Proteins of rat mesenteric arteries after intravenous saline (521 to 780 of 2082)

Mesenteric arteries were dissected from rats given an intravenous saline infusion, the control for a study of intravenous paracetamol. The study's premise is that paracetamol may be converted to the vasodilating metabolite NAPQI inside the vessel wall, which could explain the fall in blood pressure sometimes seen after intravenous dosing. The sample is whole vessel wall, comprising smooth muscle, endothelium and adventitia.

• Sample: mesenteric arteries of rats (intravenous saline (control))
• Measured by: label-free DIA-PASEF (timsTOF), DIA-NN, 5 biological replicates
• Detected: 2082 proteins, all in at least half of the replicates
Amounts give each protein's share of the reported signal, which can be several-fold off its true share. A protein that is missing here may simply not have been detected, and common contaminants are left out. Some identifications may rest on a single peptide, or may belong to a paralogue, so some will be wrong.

{"gene": "Srsf2", "description": "Serine/arginine-rich splicing factor 2", "amount (%)": 0.042, "seen_in": "5/5"}
{"gene": "Cdh11", "description": "", "amount (%)": 0.041, "seen_in": "5/5"}
{"gene": "Tcp1", "description": "T-complex protein 1 subunit alpha", "amount (%)": 0.041, "seen_in": "5/5"}
{"gene": "Aox3", "description": "Aldehyde oxidase 3", "amount (%)": 0.041, "seen_in": "5/5"}
{"gene": "Nmral1", "description": "NmrA-like family domain-containing protein 1", "amount (%)": 0.041, "seen_in": "5/5"}
{"gene": "Rock2", "description": "Rho-associated protein kinase 2", "amount (%)": 0.041, "seen_in": "5/5"}
{"gene": "Acads", "description": "Short-chain specific acyl-CoA dehydrogenase, mitochondrial", "amount (%)": 0.041, "seen_in": "5/5"}
{"gene": "Psmd9", "description": "26S proteasome non-ATPase regulatory subunit 9", "amount (%)": 0.041, "seen_in": "5/5"}
{"gene": "Dbt", "description": "", "amount (%)": 0.041, "seen_in": "5/5"}
{"gene": "C7", "description": "", "amount (%)": 0.041, "seen_in": "5/5"}
{"gene": "Iqgap1", "description": "", "amount (%)": 0.041, "seen_in": "5/5"}
{"gene": "Cst3", "description": "Cystatin-C", "amount (%)": 0.041, "seen_in": "5/5"}
{"gene": "S100a4", "description": "Protein S100-A4", "amount (%)": 0.041, "seen_in": "5/5"}
{"gene": "Abhd11", "description": "", "amount (%)": 0.041, "seen_in": "5/5"}
{"gene": "Ndufa7", "description": "", "amount (%)": 0.04, "seen_in": "5/5"}
{"gene": "Nsfl1c", "description": "NSFL1 cofactor p47", "amount (%)": 0.04, "seen_in": "5/5"}
{"gene": "Ube2g1", "description": "Ubiquitin-conjugating enzyme E2 G1", "amount (%)": 0.04, "seen_in": "5/5"}
{"gene": "Pgm5", "description": "Phosphoglucomutase-like protein 5", "amount (%)": 0.04, "seen_in": "5/5"}
{"gene": "Nucb2", "description": "Nucleobindin-2", "amount (%)": 0.04, "seen_in": "4/5"}
{"gene": "Ranbp1", "description": "", "amount (%)": 0.04, "seen_in": "5/5"}
{"gene": "Etfdh", "description": "Electron transfer flavoprotein-ubiquinone oxidoreductase, mitochondrial", "amount (%)": 0.04, "seen_in": "5/5"}
{"gene": "Stxbp3", "description": "", "amount (%)": 0.04, "seen_in": "5/5"}
{"gene": "Oplah", "description": "5-oxoprolinase", "amount (%)": 0.04, "seen_in": "5/5"}
{"gene": "Fn1", "description": "Fibronectin", "amount (%)": 0.04, "seen_in": "5/5"}
{"gene": "Ube2n", "description": "Ubiquitin-conjugating enzyme E2 N", "amount (%)": 0.04, "seen_in": "5/5"}
{"gene": "Cpsf6", "description": "", "amount (%)": 0.04, "seen_in": "5/5"}
{"gene": "Cp", "description": "Ceruloplasmin", "amount (%)": 0.04, "seen_in": "5/5"}
{"gene": "Psmd5", "description": "", "amount (%)": 0.04, "seen_in": "5/5"}
{"gene": "Fbn1", "description": "", "amount (%)": 0.039, "seen_in": "5/5"}
{"gene": "Setd7", "description": "", "amount (%)": 0.039, "seen_in": "5/5"}
{"gene": "Actr10", "description": "", "amount (%)": 0.039, "seen_in": "5/5"}
{"gene": "Zc2hc1a", "description": "", "amount (%)": 0.039, "seen_in": "5/5"}
{"gene": "Rps5", "description": "Small ribosomal subunit protein uS7", "amount (%)": 0.039, "seen_in": "5/5"}
{"gene": "Pin1", "description": "", "amount (%)": 0.039, "seen_in": "5/5"}
{"gene": "Srsf7", "description": "", "amount (%)": 0.039, "seen_in": "5/5"}
{"gene": "Lims1", "description": "", "amount (%)": 0.039, "seen_in": "5/5"}
{"gene": "Iah1", "description": "Isoamyl acetate-hydrolyzing esterase 1 homolog", "amount (%)": 0.039, "seen_in": "5/5"}
{"gene": "Dld", "description": "Dihydrolipoyl dehydrogenase, mitochondrial", "amount (%)": 0.039, "seen_in": "5/5"}
{"gene": "Rps4x", "description": "Small ribosomal subunit protein eS4", "amount (%)": 0.039, "seen_in": "5/5"}
{"gene": "Serbp1", "description": "SERPINE1 mRNA-binding protein 1", "amount (%)": 0.039, "seen_in": "5/5"}
{"gene": "Atp6v1b2", "description": "V-type proton ATPase subunit B, brain isoform", "amount (%)": 0.039, "seen_in": "5/5"}
{"gene": "Manf", "description": "Mesencephalic astrocyte-derived neurotrophic factor", "amount (%)": 0.039, "seen_in": "5/5"}
{"gene": "Lipe", "description": "Hormone-sensitive lipase", "amount (%)": 0.039, "seen_in": "5/5"}
{"gene": "B2m", "description": "Beta-2-microglobulin", "amount (%)": 0.039, "seen_in": "5/5"}
{"gene": "Ezr", "description": "Ezrin", "amount (%)": 0.039, "seen_in": "5/5"}
{"gene": "Thop1", "description": "Thimet oligopeptidase", "amount (%)": 0.039, "seen_in": "5/5"}
{"gene": "Ptgr2", "description": "Prostaglandin reductase 2", "amount (%)": 0.039, "seen_in": "5/5"}
{"gene": "Vps35", "description": "", "amount (%)": 0.038, "seen_in": "5/5"}
{"gene": "ifitm3", "description": "Interferon-induced transmembrane protein 3", "amount (%)": 0.038, "seen_in": "5/5"}
{"gene": "Syn2", "description": "Synapsin-2", "amount (%)": 0.038, "seen_in": "5/5"}
{"gene": "Sardh", "description": "Sarcosine dehydrogenase, mitochondrial", "amount (%)": 0.038, "seen_in": "5/5"}
{"gene": "Cgnl1", "description": "", "amount (%)": 0.038, "seen_in": "3/5"}
{"gene": "Sae1", "description": "SUMO-activating enzyme subunit 1", "amount (%)": 0.038, "seen_in": "5/5"}
{"gene": "Gclc", "description": "Glutamate--cysteine ligase catalytic subunit", "amount (%)": 0.038, "seen_in": "5/5"}
{"gene": "Ccn3", "description": "CCN family member 3", "amount (%)": 0.038, "seen_in": "5/5"}
{"gene": "Gpt", "description": "Alanine aminotransferase 1", "amount (%)": 0.038, "seen_in": "5/5"}
{"gene": "Rps6", "description": "Small ribosomal subunit protein eS6", "amount (%)": 0.038, "seen_in": "5/5"}
{"gene": "Ckm", "description": "Creatine kinase M-type", "amount (%)": 0.038, "seen_in": "5/5"}
{"gene": "G3bp2", "description": "", "amount (%)": 0.038, "seen_in": "5/5"}
{"gene": "Fkbp4", "description": "Peptidyl-prolyl cis-trans isomerase FKBP4", "amount (%)": 0.038, "seen_in": "5/5"}
{"gene": "Msrb1", "description": "Methionine-R-sulfoxide reductase B1", "amount (%)": 0.038, "seen_in": "5/5"}
{"gene": "Coa3", "description": "", "amount (%)": 0.037, "seen_in": "5/5"}
{"gene": "Arg1", "description": "Arginase-1", "amount (%)": 0.037, "seen_in": "5/5"}
{"gene": "Nup62", "description": "Nuclear pore glycoprotein p62", "amount (%)": 0.037, "seen_in": "5/5"}
{"gene": "Grip2", "description": "Glutamate receptor-interacting protein 2", "amount (%)": 0.037, "seen_in": "4/5"}
{"gene": "Srsf5", "description": "Serine/arginine-rich splicing factor 5", "amount (%)": 0.037, "seen_in": "5/5"}
{"gene": "Hmgcl", "description": "Hydroxymethylglutaryl-CoA lyase, mitochondrial", "amount (%)": 0.037, "seen_in": "5/5"}
{"gene": "Efemp1", "description": "EGF-containing fibulin-like extracellular matrix protein 1", "amount (%)": 0.037, "seen_in": "5/5"}
{"gene": "Ndufs8", "description": "", "amount (%)": 0.037, "seen_in": "5/5"}
{"gene": "Cct8", "description": "", "amount (%)": 0.037, "seen_in": "5/5"}
{"gene": "Aldh6a1", "description": "Methylmalonate-semialdehyde/malonate-semialdehyde dehydrogenase [acylating], mitochondrial", "amount (%)": 0.037, "seen_in": "5/5"}
{"gene": "Dctn1", "description": "Dynactin subunit 1", "amount (%)": 0.037, "seen_in": "5/5"}
{"gene": "Csde1", "description": "Cold shock domain-containing protein E1", "amount (%)": 0.037, "seen_in": "5/5"}
{"gene": "Prkar2a", "description": "cAMP-dependent protein kinase type II-alpha regulatory subunit", "amount (%)": 0.037, "seen_in": "5/5"}
{"gene": "Itga7", "description": "Integrin alpha-7", "amount (%)": 0.037, "seen_in": "5/5"}
{"gene": "Ppp1r12b", "description": "", "amount (%)": 0.037, "seen_in": "5/5"}
{"gene": "Vwf", "description": "von Willebrand factor", "amount (%)": 0.037, "seen_in": "5/5"}
{"gene": "Postn", "description": "", "amount (%)": 0.037, "seen_in": "5/5"}
{"gene": "Prph", "description": "Peripherin", "amount (%)": 0.036, "seen_in": "5/5"}
{"gene": "Acadm", "description": "Medium-chain specific acyl-CoA dehydrogenase, mitochondrial", "amount (%)": 0.036, "seen_in": "5/5"}
{"gene": "Pgm1", "description": "Phosphoglucomutase-1", "amount (%)": 0.036, "seen_in": "5/5"}
{"gene": "Epdr1", "description": "Mammalian ependymin-related protein 1", "amount (%)": 0.036, "seen_in": "5/5"}
{"gene": "Ppih", "description": "", "amount (%)": 0.036, "seen_in": "4/5"}
{"gene": "Lama2", "description": "", "amount (%)": 0.036, "seen_in": "5/5"}
{"gene": "Sri", "description": "", "amount (%)": 0.036, "seen_in": "5/5"}
{"gene": "Cops2", "description": "COP9 signalosome complex subunit 2", "amount (%)": 0.036, "seen_in": "4/5"}
{"gene": "Acly", "description": "ATP-citrate synthase", "amount (%)": 0.036, "seen_in": "5/5"}
{"gene": "Sptan1", "description": "Spectrin alpha chain, non-erythrocytic 1", "amount (%)": 0.036, "seen_in": "5/5"}
{"gene": "Pgls", "description": "6-phosphogluconolactonase", "amount (%)": 0.036, "seen_in": "5/5"}
{"gene": "Suclg1", "description": "Succinate--CoA ligase [ADP/GDP-forming] subunit alpha, mitochondrial", "amount (%)": 0.036, "seen_in": "5/5"}
{"gene": "Atp6v1a", "description": "", "amount (%)": 0.036, "seen_in": "5/5"}
{"gene": "Kcmf1", "description": "", "amount (%)": 0.036, "seen_in": "5/5"}
{"gene": "Pfas", "description": "", "amount (%)": 0.036, "seen_in": "5/5"}
{"gene": "Nid2", "description": "Nidogen-2", "amount (%)": 0.036, "seen_in": "5/5"}
{"gene": "Pacsin2", "description": "Protein kinase C and casein kinase substrate in neurons 2 protein", "amount (%)": 0.036, "seen_in": "5/5"}
{"gene": "Snx3", "description": "Sorting nexin-3", "amount (%)": 0.036, "seen_in": "5/5"}
{"gene": "Mcam", "description": "Cell surface glycoprotein MUC18", "amount (%)": 0.036, "seen_in": "5/5"}
{"gene": "Rps7", "description": "Small ribosomal subunit protein eS7", "amount (%)": 0.036, "seen_in": "5/5"}
{"gene": "Hsph1", "description": "Heat shock protein 105 kDa", "amount (%)": 0.036, "seen_in": "5/5"}
{"gene": "Eif4g1", "description": "", "amount (%)": 0.036, "seen_in": "5/5"}
{"gene": "Col6a2", "description": "", "amount (%)": 0.035, "seen_in": "4/5"}
{"gene": "Fahd1", "description": "Oxaloacetate tautomerase FAHD1, mitochondrial", "amount (%)": 0.035, "seen_in": "5/5"}
{"gene": "Ecm1", "description": "Extracellular matrix protein 1", "amount (%)": 0.035, "seen_in": "5/5"}
{"gene": "Renbp", "description": "N-acylglucosamine 2-epimerase", "amount (%)": 0.035, "seen_in": "5/5"}
{"gene": "Svil", "description": "", "amount (%)": 0.035, "seen_in": "5/5"}
{"gene": "Pgghg", "description": "", "amount (%)": 0.035, "seen_in": "5/5"}
{"gene": "LOC681410", "description": "", "amount (%)": 0.035, "seen_in": "5/5"}
{"gene": "Lmnb1", "description": "Lamin-B1", "amount (%)": 0.035, "seen_in": "4/5"}
{"gene": "Fermt2", "description": "", "amount (%)": 0.035, "seen_in": "5/5"}
{"gene": "Mapk15", "description": "Mitogen-activated protein kinase 15", "amount (%)": 0.035, "seen_in": "5/5"}
{"gene": "Sh3glb1", "description": "Endophilin-B1", "amount (%)": 0.035, "seen_in": "5/5"}
{"gene": "Lama5", "description": "", "amount (%)": 0.035, "seen_in": "5/5"}
{"gene": "Oat", "description": "Ornithine aminotransferase, mitochondrial", "amount (%)": 0.034, "seen_in": "5/5"}
{"gene": "Cnpy2", "description": "", "amount (%)": 0.034, "seen_in": "5/5"}
{"gene": "Adrm1", "description": "Proteasomal ubiquitin receptor ADRM1", "amount (%)": 0.034, "seen_in": "5/5"}
{"gene": "Tmc5", "description": "Transmembrane channel-like protein 5", "amount (%)": 0.034, "seen_in": "5/5"}
{"gene": "Tln2", "description": "", "amount (%)": 0.034, "seen_in": "5/5"}
{"gene": "Nudt5", "description": "ADP-sugar pyrophosphatase", "amount (%)": 0.034, "seen_in": "5/5"}
{"gene": "Psmb2", "description": "Proteasome subunit beta type-2", "amount (%)": 0.034, "seen_in": "5/5"}
{"gene": "Mgp", "description": "Matrix Gla protein", "amount (%)": 0.034, "seen_in": "4/5"}
{"gene": "Scara5", "description": "", "amount (%)": 0.034, "seen_in": "5/5"}
{"gene": "Aifm1", "description": "Apoptosis-inducing factor 1, mitochondrial", "amount (%)": 0.034, "seen_in": "5/5"}
{"gene": "Dbnl", "description": "Drebrin-like protein", "amount (%)": 0.034, "seen_in": "5/5"}
{"gene": "Hnrnpu", "description": "Heterogeneous nuclear ribonucleoprotein U", "amount (%)": 0.034, "seen_in": "5/5"}
{"gene": "Rpl14", "description": "Large ribosomal subunit protein eL14", "amount (%)": 0.034, "seen_in": "5/5"}
{"gene": "Gclm", "description": "Glutamate--cysteine ligase regulatory subunit", "amount (%)": 0.034, "seen_in": "5/5"}
{"gene": "Nedd4", "description": "E3 ubiquitin-protein ligase NEDD4", "amount (%)": 0.034, "seen_in": "5/5"}
{"gene": "Abi1", "description": "Abl interactor 1", "amount (%)": 0.034, "seen_in": "5/5"}
{"gene": "Slc25a1", "description": "Tricarboxylate transport protein, mitochondrial", "amount (%)": 0.033, "seen_in": "4/5"}
{"gene": "Nfs1", "description": "Cysteine desulfurase", "amount (%)": 0.033, "seen_in": "5/5"}
{"gene": "Gpi", "description": "Glucose-6-phosphate isomerase", "amount (%)": 0.033, "seen_in": "4/5"}
{"gene": "Gnb2", "description": "Guanine nucleotide-binding protein G(I)/G(S)/G(T) subunit beta-2", "amount (%)": 0.033, "seen_in": "5/5"}
{"gene": "Slc25a4", "description": "ADP/ATP translocase 1", "amount (%)": 0.033, "seen_in": "5/5"}
{"gene": "Npepps", "description": "", "amount (%)": 0.033, "seen_in": "5/5"}
{"gene": "Nsf", "description": "Vesicle-fusing ATPase", "amount (%)": 0.033, "seen_in": "5/5"}
{"gene": "Bola2", "description": "", "amount (%)": 0.033, "seen_in": "5/5"}
{"gene": "Eif5", "description": "Eukaryotic translation initiation factor 5", "amount (%)": 0.033, "seen_in": "5/5"}
{"gene": "Susd5", "description": "", "amount (%)": 0.033, "seen_in": "5/5"}
{"gene": "Dync1li2", "description": "Cytoplasmic dynein 1 light intermediate chain 2", "amount (%)": 0.033, "seen_in": "5/5"}
{"gene": "Arpc5l", "description": "Actin-related protein 2/3 complex subunit 5-like protein", "amount (%)": 0.033, "seen_in": "5/5"}
{"gene": "Pmm1", "description": "", "amount (%)": 0.033, "seen_in": "5/5"}
{"gene": "Aldh1l2", "description": "", "amount (%)": 0.033, "seen_in": "3/5"}
{"gene": "Lims2", "description": "", "amount (%)": 0.033, "seen_in": "5/5"}
{"gene": "Prkcsh", "description": "", "amount (%)": 0.033, "seen_in": "5/5"}
{"gene": "Atp5po", "description": "ATP synthase peripheral stalk subunit OSCP, mitochondrial", "amount (%)": 0.033, "seen_in": "5/5"}
{"gene": "Plg", "description": "Plasminogen", "amount (%)": 0.033, "seen_in": "5/5"}
{"gene": "Sh3bgrl3", "description": "SH3 domain-binding glutamic acid-rich-like protein 3", "amount (%)": 0.033, "seen_in": "5/5"}
{"gene": "Serpinh1", "description": "Serpin H1", "amount (%)": 0.033, "seen_in": "5/5"}
{"gene": "Cbr1", "description": "Carbonyl reductase [NADPH] 1", "amount (%)": 0.033, "seen_in": "5/5"}
{"gene": "Timm10", "description": "Mitochondrial import inner membrane translocase subunit Tim10", "amount (%)": 0.033, "seen_in": "5/5"}
{"gene": "Esyt2", "description": "", "amount (%)": 0.033, "seen_in": "5/5"}
{"gene": "ENSRNOG00000028545", "description": "", "amount (%)": 0.032, "seen_in": "5/5"}
{"gene": "Eif4b", "description": "", "amount (%)": 0.032, "seen_in": "5/5"}
{"gene": "Gnas", "description": "", "amount (%)": 0.032, "seen_in": "5/5"}
{"gene": "Prkacb", "description": "cAMP-dependent protein kinase catalytic subunit beta", "amount (%)": 0.032, "seen_in": "5/5"}
{"gene": "Dtna", "description": "", "amount (%)": 0.032, "seen_in": "5/5"}
{"gene": "Trim28", "description": "Transcription intermediary factor 1-beta", "amount (%)": 0.032, "seen_in": "5/5"}
{"gene": "Eprs", "description": "", "amount (%)": 0.032, "seen_in": "5/5"}
{"gene": "Nagk", "description": "N-acetyl-D-glucosamine kinase", "amount (%)": 0.032, "seen_in": "5/5"}
{"gene": "Kpna4", "description": "", "amount (%)": 0.032, "seen_in": "5/5"}
{"gene": "Spta1", "description": "", "amount (%)": 0.032, "seen_in": "5/5"}
{"gene": "Eno1", "description": "Alpha-enolase", "amount (%)": 0.032, "seen_in": "5/5"}
{"gene": "Cdh5", "description": "", "amount (%)": 0.032, "seen_in": "4/5"}
{"gene": "Col1a1", "description": "Collagen alpha-1(I) chain", "amount (%)": 0.032, "seen_in": "5/5"}
{"gene": "Erp44", "description": "", "amount (%)": 0.032, "seen_in": "5/5"}
{"gene": "Pkm", "description": "Pyruvate kinase PKM", "amount (%)": 0.032, "seen_in": "5/5"}
{"gene": "Cox6b1", "description": "Cytochrome c oxidase subunit 6B1", "amount (%)": 0.032, "seen_in": "5/5"}
{"gene": "Rhoa", "description": "Transforming protein RhoA", "amount (%)": 0.032, "seen_in": "5/5"}
{"gene": "Eipr1", "description": "EARP and GARP complex-interacting protein 1", "amount (%)": 0.032, "seen_in": "5/5"}
{"gene": "Dync1h1", "description": "Cytoplasmic dynein 1 heavy chain 1", "amount (%)": 0.031, "seen_in": "5/5"}
{"gene": "Nefm", "description": "Neurofilament medium polypeptide", "amount (%)": 0.031, "seen_in": "5/5"}
{"gene": "Pgrmc1", "description": "Membrane-associated progesterone receptor component 1", "amount (%)": 0.031, "seen_in": "4/5"}
{"gene": "Lum", "description": "Lumican", "amount (%)": 0.031, "seen_in": "5/5"}
{"gene": "H1-5", "description": "Histone H1.5", "amount (%)": 0.031, "seen_in": "5/5"}
{"gene": "Stx12", "description": "Syntaxin-12", "amount (%)": 0.031, "seen_in": "5/5"}
{"gene": "Pls3", "description": "Plastin-3", "amount (%)": 0.031, "seen_in": "5/5"}
{"gene": "Ctsz", "description": "Cathepsin Z", "amount (%)": 0.031, "seen_in": "4/5"}
{"gene": "Arhgef1", "description": "Rho guanine nucleotide exchange factor 1", "amount (%)": 0.031, "seen_in": "5/5"}
{"gene": "Aqp1", "description": "Aquaporin-1", "amount (%)": 0.031, "seen_in": "5/5"}
{"gene": "Sec22b", "description": "Vesicle-trafficking protein SEC22b", "amount (%)": 0.031, "seen_in": "5/5"}
{"gene": "Vdac1", "description": "Non-selective voltage-gated ion channel VDAC1", "amount (%)": 0.031, "seen_in": "5/5"}
{"gene": "Prkaca", "description": "cAMP-dependent protein kinase catalytic subunit alpha", "amount (%)": 0.031, "seen_in": "5/5"}
{"gene": "Rps16", "description": "Small ribosomal subunit protein uS9", "amount (%)": 0.031, "seen_in": "5/5"}
{"gene": "Pcdh7", "description": "", "amount (%)": 0.031, "seen_in": "5/5"}
{"gene": "Psmc4", "description": "26S proteasome regulatory subunit 6B", "amount (%)": 0.031, "seen_in": "5/5"}
{"gene": "Cfh", "description": "", "amount (%)": 0.031, "seen_in": "5/5"}
{"gene": "Ufd1", "description": "Ubiquitin recognition factor in ER-associated degradation protein 1", "amount (%)": 0.031, "seen_in": "5/5"}
{"gene": "Adk", "description": "Adenosine kinase", "amount (%)": 0.031, "seen_in": "5/5"}
{"gene": "Mccc2", "description": "Methylcrotonoyl-CoA carboxylase beta chain, mitochondrial", "amount (%)": 0.031, "seen_in": "5/5"}
{"gene": "Ak3", "description": "GTP:AMP phosphotransferase AK3, mitochondrial", "amount (%)": 0.031, "seen_in": "4/5"}
{"gene": "Ap2m1", "description": "AP-2 complex subunit mu", "amount (%)": 0.031, "seen_in": "5/5"}
{"gene": "Slc25a5", "description": "ADP/ATP translocase 2", "amount (%)": 0.031, "seen_in": "4/5"}
{"gene": "Tjp1", "description": "Tight junction protein ZO-1", "amount (%)": 0.031, "seen_in": "5/5"}
{"gene": "Ndufa12", "description": "", "amount (%)": 0.031, "seen_in": "5/5"}
{"gene": "Capzb", "description": "F-actin-capping protein subunit beta", "amount (%)": 0.031, "seen_in": "5/5"}
{"gene": "Tagln2", "description": "Transgelin-2", "amount (%)": 0.031, "seen_in": "5/5"}
{"gene": "Idh3B", "description": "Isocitrate dehydrogenase [NAD] subunit beta, mitochondrial", "amount (%)": 0.031, "seen_in": "5/5"}
{"gene": "Lgals3", "description": "Galectin-3", "amount (%)": 0.031, "seen_in": "5/5"}
{"gene": "Map4", "description": "Microtubule-associated protein 4", "amount (%)": 0.031, "seen_in": "5/5"}
{"gene": "Ada", "description": "Adenosine deaminase", "amount (%)": 0.031, "seen_in": "5/5"}
{"gene": "Mecr", "description": "Enoyl-[acyl-carrier-protein] reductase, mitochondrial", "amount (%)": 0.031, "seen_in": "4/5"}
{"gene": "Map2k4", "description": "", "amount (%)": 0.03, "seen_in": "4/5"}
{"gene": "Sntb1", "description": "", "amount (%)": 0.03, "seen_in": "4/5"}
{"gene": "Kng1", "description": "Kininogen-1", "amount (%)": 0.03, "seen_in": "5/5"}
{"gene": "Cd163", "description": "", "amount (%)": 0.03, "seen_in": "5/5"}
{"gene": "Ssbp1", "description": "Single-stranded DNA-binding protein, mitochondrial", "amount (%)": 0.03, "seen_in": "5/5"}
{"gene": "Sorbs1", "description": "Sorbin and SH3 domain-containing protein 1", "amount (%)": 0.03, "seen_in": "5/5"}
{"gene": "Rab18", "description": "Ras-related protein Rab-18", "amount (%)": 0.03, "seen_in": "5/5"}
{"gene": "Akap2", "description": "A-kinase anchor protein 2", "amount (%)": 0.03, "seen_in": "5/5"}
{"gene": "Rhob", "description": "Rho-related GTP-binding protein RhoB", "amount (%)": 0.03, "seen_in": "5/5"}
{"gene": "Atp2a2", "description": "Sarcoplasmic/endoplasmic reticulum calcium ATPase 2", "amount (%)": 0.03, "seen_in": "5/5"}
{"gene": "Nptn", "description": "Neuroplastin", "amount (%)": 0.03, "seen_in": "5/5"}
{"gene": "Mfap5", "description": "", "amount (%)": 0.03, "seen_in": "5/5"}
{"gene": "Pcnp", "description": "PEST proteolytic signal-containing nuclear protein", "amount (%)": 0.03, "seen_in": "5/5"}
{"gene": "Got2", "description": "Aspartate aminotransferase, mitochondrial", "amount (%)": 0.03, "seen_in": "5/5"}
{"gene": "Pygb", "description": "Glycogen phosphorylase, brain form", "amount (%)": 0.03, "seen_in": "5/5"}
{"gene": "Fahd2", "description": "", "amount (%)": 0.03, "seen_in": "5/5"}
{"gene": "Mpz", "description": "Myelin protein P0", "amount (%)": 0.03, "seen_in": "5/5"}
{"gene": "Akr1b1", "description": "Aldo-keto reductase family 1 member B1", "amount (%)": 0.03, "seen_in": "5/5"}
{"gene": "Uqcrq", "description": "Cytochrome b-c1 complex subunit 8", "amount (%)": 0.03, "seen_in": "5/5"}
{"gene": "Cct3", "description": "T-complex protein 1 subunit gamma", "amount (%)": 0.03, "seen_in": "5/5"}
{"gene": "Lrpap1", "description": "Alpha-2-macroglobulin receptor-associated protein", "amount (%)": 0.03, "seen_in": "5/5"}
{"gene": "Rhoc", "description": "", "amount (%)": 0.03, "seen_in": "5/5"}
{"gene": "Gstm7", "description": "Glutathione S-transferase Mu 7", "amount (%)": 0.03, "seen_in": "5/5"}
{"gene": "Suclg2", "description": "", "amount (%)": 0.03, "seen_in": "5/5"}
{"gene": "Sucla2", "description": "", "amount (%)": 0.03, "seen_in": "5/5"}
{"gene": "Slmap", "description": "Sarcolemmal membrane-associated protein", "amount (%)": 0.029, "seen_in": "5/5"}
{"gene": "Slc4a1", "description": "Band 3 anion transport protein", "amount (%)": 0.029, "seen_in": "5/5"}
{"gene": "Hars", "description": "", "amount (%)": 0.029, "seen_in": "5/5"}
{"gene": "Atp5mpl", "description": "ATP synthase subunit ATP5MPL, mitochondrial", "amount (%)": 0.029, "seen_in": "5/5"}
{"gene": "Bphl", "description": "", "amount (%)": 0.029, "seen_in": "5/5"}
{"gene": "Srsf3", "description": "", "amount (%)": 0.029, "seen_in": "5/5"}
{"gene": "Rae1", "description": "mRNA export factor", "amount (%)": 0.029, "seen_in": "5/5"}
{"gene": "Coq3", "description": "Ubiquinone biosynthesis O-methyltransferase, mitochondrial", "amount (%)": 0.029, "seen_in": "5/5"}
{"gene": "Ssr2", "description": "", "amount (%)": 0.029, "seen_in": "4/5"}
{"gene": "Fgf1", "description": "Fibroblast growth factor 1", "amount (%)": 0.029, "seen_in": "4/5"}
{"gene": "Rexo2", "description": "Oligoribonuclease, mitochondrial", "amount (%)": 0.029, "seen_in": "4/5"}
{"gene": "Echdc1", "description": "Ethylmalonyl-CoA decarboxylase", "amount (%)": 0.029, "seen_in": "5/5"}
{"gene": "Ambp", "description": "Protein AMBP", "amount (%)": 0.029, "seen_in": "5/5"}
{"gene": "Tmem109", "description": "Voltage-gated monoatomic cation channel TMEM109", "amount (%)": 0.029, "seen_in": "5/5"}
{"gene": "Emc2", "description": "ER membrane protein complex subunit 2", "amount (%)": 0.029, "seen_in": "5/5"}
{"gene": "Eci1", "description": "Enoyl-CoA delta isomerase 1, mitochondrial", "amount (%)": 0.029, "seen_in": "5/5"}
{"gene": "Utrn", "description": "Utrophin", "amount (%)": 0.029, "seen_in": "5/5"}
{"gene": "Pbxip1", "description": "Pre-B-cell leukemia transcription factor-interacting protein 1", "amount (%)": 0.029, "seen_in": "5/5"}
{"gene": "LOC103690005", "description": "", "amount (%)": 0.029, "seen_in": "5/5"}
{"gene": "Spon1", "description": "Spondin-1", "amount (%)": 0.029, "seen_in": "5/5"}
{"gene": "Ahcy", "description": "Adenosylhomocysteinase", "amount (%)": 0.028, "seen_in": "5/5"}
{"gene": "Ahsa1", "description": "", "amount (%)": 0.028, "seen_in": "5/5"}
{"gene": "Hnrnpr", "description": "", "amount (%)": 0.028, "seen_in": "4/5"}
{"gene": "Qdpr", "description": "Dihydropteridine reductase", "amount (%)": 0.028, "seen_in": "4/5"}
{"gene": "Colec12", "description": "Collectin-12", "amount (%)": 0.028, "seen_in": "5/5"}
{"gene": "Cbr3", "description": "Carbonyl reductase [NADPH] 3", "amount (%)": 0.028, "seen_in": "5/5"}
{"gene": "Ppid", "description": "Peptidyl-prolyl cis-trans isomerase D", "amount (%)": 0.028, "seen_in": "5/5"}
{"gene": "Rnh1", "description": "Ribonuclease inhibitor", "amount (%)": 0.028, "seen_in": "5/5"}
{"gene": "Cisd3", "description": "", "amount (%)": 0.028, "seen_in": "5/5"}
{"gene": "Banf1", "description": "Barrier-to-autointegration factor", "amount (%)": 0.028, "seen_in": "4/5"}
{"gene": "Myo1c", "description": "Unconventional myosin-Ic", "amount (%)": 0.028, "seen_in": "5/5"}
{"gene": "Emc7", "description": "", "amount (%)": 0.028, "seen_in": "4/5"}
{"gene": "Ap2a1", "description": "", "amount (%)": 0.028, "seen_in": "5/5"}
{"gene": "Anxa11", "description": "", "amount (%)": 0.028, "seen_in": "5/5"}